Burkholderia cenocepacia gltI (Periplasmic glutamate/aspartate-binding protein)

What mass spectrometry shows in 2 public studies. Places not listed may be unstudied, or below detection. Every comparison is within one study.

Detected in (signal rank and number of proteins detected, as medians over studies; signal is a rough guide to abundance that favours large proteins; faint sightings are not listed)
• cultured cells	#20 of 2200 (2 studies, 10 to 29)

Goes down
• OGC deletion vs wild type [Burkholderia cenocepacia K56-2 whole cells grown in LB]: 1.8x (n=5)
• pglL and OGC double deletion vs wild type [Burkholderia cenocepacia K56-2 whole cells grown in LB]: 1.6x (n=5)